# Sus scrofa ETF1 (Eukaryotic peptide chain release factor subunit 1)

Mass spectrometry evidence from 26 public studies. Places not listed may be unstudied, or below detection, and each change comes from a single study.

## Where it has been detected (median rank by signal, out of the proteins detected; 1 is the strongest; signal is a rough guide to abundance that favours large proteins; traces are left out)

pituitary gland; #640 of 6400 (1 study)
IPEC-J2 cells; #360 of 2000 (1 study)
pancreas; #700 of 6500 (2 studies, 600 to 800)
pancreatic ductal organoids; #860 of 8300 (1 study)
IPEC-J2 cells (Sus scrofa with Salmonella enterica); #480 of 2100 (1 study)
liver; #830 of 5600 (1 study)
lung; #760 of 2800 (2 studies, 240 to 1300)
peripheral blood mononuclear cells; #780 of 2800 (1 study)
anterior pituitary cells; #1200 of 6400 (1 study)
lung; #1200 of 4200 (2 studies, 1000 to 1300)
jejunum (Sus scrofa domesticus with Porcine epidemic diarrhea virus); #630 of 1300 (1 study)
longissimus dorsi muscle; #1300 of 5100 (1 study)
artery; #870 of 2100 (1 study)
jejunum; #780 of 1300 (1 study)
small intestine submucosa; #810 of 1300 (1 study)
left atrium; #1600 of 5200 (1 study)
granulosa cells; #1400 of 3700 (2 studies)
airway leukocytes; #1100 of 2400 (1 study)
caudate nucleus; #1700 of 5100 (1 study)
right atrium; #1700 of 5200 (1 study)
cerebral cortex; #1600 of 4600 (1 study)
lung upper lobe; #1300 of 2900 (1 study)
lung lower lobe; #1400 of 3200 (1 study)
skeletal muscle; #1400 of 3000 (1 study)
endometrium; #1800 of 5100 (1 study)
left ventricle; #1900 of 5000 (1 study)
right ventricle; #2000 of 5000 (1 study)
heart; #1400 of 2400 (1 study)
breast; #1400 of 2200 (1 study)
kidney; #1900 of 3300 (1 study)
cecum; #1900 of 3500 (1 study)
proximal colon; #1900 of 3500 (1 study)
duodenum; #2000 of 3500 (1 study)
stomach fundus; #1600 of 2400 (1 study)
distal colon; #1900 of 3200 (1 study)